Nuclear polyadenylated RNA-binding protein 4 (HRP1), Saccharomyces cerevisiae [Q99383]

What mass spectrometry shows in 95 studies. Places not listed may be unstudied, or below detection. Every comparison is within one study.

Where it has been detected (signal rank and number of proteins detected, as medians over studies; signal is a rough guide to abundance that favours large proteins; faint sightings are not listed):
colonies | no. 600 of 2500 (1 study)
cultured cells | no. 700 of 2900 (86 studies, middle half 570 to 900)
meiotic cells | no. 840 of 2600 (1 study)

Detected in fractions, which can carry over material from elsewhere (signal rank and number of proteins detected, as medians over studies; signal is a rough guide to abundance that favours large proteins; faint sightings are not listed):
cultured cells, 78,000 g pellet | no. 320 of 2800 (1 study)
cultured cells, soluble fraction | no. 440 of 2700 (2 studies, 410 to 480)
cultured cells, chromatin | no. 670 of 4000 (1 study)
cultured cells, 24,000 g pellet | no. 680 of 3400 (1 study)
cultured cells, crude membranes | no. 710 of 3500 (1 study)
cultured cells, insoluble fraction | no. 720 of 2800 (1 study)
cultured cells, cytosol | no. 740 of 2600 (1 study)
cultured cells, 1,000 g pellet | no. 1000 of 3900 (1 study)
cultured cells, 12,000 g pellet | no. 1100 of 3600 (1 study)

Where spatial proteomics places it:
nucleus | yeast cells

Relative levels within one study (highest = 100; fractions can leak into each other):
fractions of cultured cells: crude membranes 100, whole 86, ER membranes, Rtn1 immunoisolation 12, carbonate-washed membranes 11
fractions of cultured cells: 30 kDa filter retentate 100, 50 kDa filter retentate 55, 100 kDa filter retentate 25
fractions of cultured cells: 78,000 g pellet 100, 24,000 g pellet 45, 1,000 g pellet 41, cytosol 41, down to 6,000 g pellet 23

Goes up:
46 °C for 30 min vs 25 °C, in soluble fraction of Saccharomyces cerevisiae cultures: 1.8x (n=3)
Hsf1 depletion with Msn2/Msn4 deletion vs wild type, at 42 °C for 60 min, in Saccharomyces cerevisiae cells: 1.6x (n=3)
strain YSy764 vs wild-type BY4741, both in SCG medium, in Saccharomyces cerevisiae cells: 1.6x (n=3)

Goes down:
42 °C for 60 min vs 25 °C, Hsf1-depleted Msn2/4-deleted cells, in Saccharomyces cerevisiae cells: 1.8x (n=3)
Hsf1 depletion with Msn2/Msn4 deletion vs wild type, at 37 °C for 60 min, in Saccharomyces cerevisiae cells: 1.7x (n=3)

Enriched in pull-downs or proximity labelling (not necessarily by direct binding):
Lsm1-TAP pull-down vs total extract, in TAP-tag purifications from Saccharomyces cerevisiae cells vs total protein extract of Saccharomyces cerevisiae cells: 35x (n=3)
TurboID-V5-Rts3 vs TurboID-V5-Envy, in streptavidin pull-downs from biotin-labelled Saccharomyces cerevisiae cells treated with rapamycin (200 ng/ml, 30 min): 2.7x (n=3)
TurboID-V5-Rts3 vs NLS-TurboID-V5-Envy, in streptavidin pull-downs from biotin-labelled Saccharomyces cerevisiae cells treated with rapamycin (200 ng/ml, 30 min): 2.2x (n=3)
Tom6 wild-type trap-peptide pull-down vs cysteine-blocked control beads, in pull-downs with peptide-coupled SulfoLink beads from cytosolic fractions of Saccharomyces cerevisiae grown on glycerol medium: 5.9x (n=3)

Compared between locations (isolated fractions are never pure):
pellet vs supernatant fraction, unstressed, in high-speed sedimentation fractions of cross-linked lysate of Saccharomyces cerevisiae cells expressing Myc-tagged Tpk3: 3.1x higher (n=3)
Elo3-isolated ER membranes vs whole cell lysate, in Saccharomyces cerevisiae cells expressing Elo3 bait grown in SCD complete medium: 9.6x lower (n=3)
Rtn1-isolated ER membranes vs whole cell lysate, in Saccharomyces cerevisiae cells expressing Rtn1 bait grown in SCD complete medium: 13x lower (n=3)

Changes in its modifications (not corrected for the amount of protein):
S2 phosphorylation (Q99383): rapamycin for 1 h vs untreated, in npr1 deletion cells, in Saccharomyces cerevisiae cells grown in synthetic dextrose complete medium: 2x lower (n=3)
S2 phosphorylation (Q99383): nitrogen starvation vs exponential growth, wild type, in Saccharomyces cerevisiae wild-type cells grown in synthetic dextrose complete medium: 3x lower (n=6)
S2 and/or S3 phosphorylation (Q99383): starvation vs exponential growth, in Saccharomyces cerevisiae BY4741 cells: 1.7x lower (n=2)
S3 phosphorylation (Q99383): rapamycin for 1 h vs untreated, in npr1 deletion cells, in Saccharomyces cerevisiae cells grown in synthetic dextrose complete medium: 1.9x lower (n=3)
S3 phosphorylation (Q99383): nitrogen starvation vs exponential growth, wild type, in Saccharomyces cerevisiae wild-type cells grown in synthetic dextrose complete medium: 2.8x lower (n=6)
S462 phosphorylation (Q99383): starvation vs exponential growth, in Saccharomyces cerevisiae BY4741 cells: quantified only in Exponential (n=2)